DDX18 ATP-dependent RNA helicase, Sus scrofa [I3L7B7]

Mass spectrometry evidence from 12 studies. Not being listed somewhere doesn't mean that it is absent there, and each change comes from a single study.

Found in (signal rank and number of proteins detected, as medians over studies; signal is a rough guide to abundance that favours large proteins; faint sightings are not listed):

• IPEC-J2 cells — no. 820 of 2000 (1 study)
• anterior pituitary cells — no. 1500 of 6400 (1 study)
• pancreatic ductal organoids — no. 1700 of 8300 (1 study)
• IPEC-J2 cells (Sus scrofa with Salmonella enterica) — no. 940 of 2100 (1 study)
• pituitary gland — no. 2000 of 6400 (1 study)
• cecum — no. 1800 of 3500 (1 study)
• granulosa cells — no. 1900 of 3700 (2 studies, 1600 to 2100)
• pancreas — no. 2800 of 6500 (2 studies, 2200 to 3300)
• duodenum — no. 2100 of 3500 (1 study)
• proximal colon — no. 2200 of 3500 (1 study)
• liver — no. 3100 of 5600 (1 study)
• left ventricle — no. 3000 of 5000 (1 study)
• right ventricle — no. 3200 of 5000 (1 study)
• lung — no. 3900 of 6100 (1 study)